# Drosophila melanogaster AP-2alpha – AP-2 complex subunit alpha [P91926]

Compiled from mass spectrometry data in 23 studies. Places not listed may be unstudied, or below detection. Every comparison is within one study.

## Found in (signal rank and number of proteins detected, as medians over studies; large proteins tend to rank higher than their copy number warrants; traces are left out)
* head: #270 of 4600 (4 studies, 120 to 330)
* S2R+ cells: #270 of 4200 (1 study)
* trachea: #240 of 700 (1 study)
* prepupa: #930 of 6900 (1 study)
* S2 cells: #500 of 1400 (1 study)
* S2 cells (Drosophila melanogaster with Cricket paralysis virus): #540 of 1400 (1 study)
* larva: #1100 of 5100 (2 studies, 950 to 1200)
* midgut: #710 of 1900 (2 studies, 480 to 940)
* preblastoderm embryo extract: #830 of 2500 (1 study)
* testis: #1300 of 5700 (1 study)
* flight muscle: #840 of 2200 (1 study)
* whole body: #1000 of 3100 (3 studies, 940 to 1100)
* male accessory gland: #920 of 1500 (1 study)

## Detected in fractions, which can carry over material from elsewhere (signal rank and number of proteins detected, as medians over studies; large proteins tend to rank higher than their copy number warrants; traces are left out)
* brain, mitochondria: #68 of 2000 (1 study)
* S2 cells, lipid droplets: #320 of 4100 (1 study)
* Kc167 cells, nucleus: #330 of 3600 (1 study)
* L2-4 cells, chromatin: #460 of 3400 (1 study)
* L2-4 cells, soluble nuclear extract: #720 of 3800 (1 study)
* L2-4 cells, membranes: #830 of 3900 (1 study)
* L2-4 cells, cytoplasm: #820 of 3300 (1 study)
* L2-4 cells, final pellet: #820 of 3300 (1 study)
* embryo, nucleus: #890 of 3600 (1 study)

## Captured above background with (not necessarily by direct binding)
* anti-FLAG pull-downs from Drosophila melanogaster OSCs expressing Shu-FLAG vs anti-FLAG pull-downs from Drosophila melanogaster OSCs expressing luciferase-FLAG | Shu-FLAG pull-down vs luciferase-FLAG pull-down | quantified only in Shu-FLAG (n=3)
* oligo-dT polyA+ RNA pull-downs from Drosophila S2 cells | formaldehyde crosslinked vs non-crosslinked | 9.7× (n=3)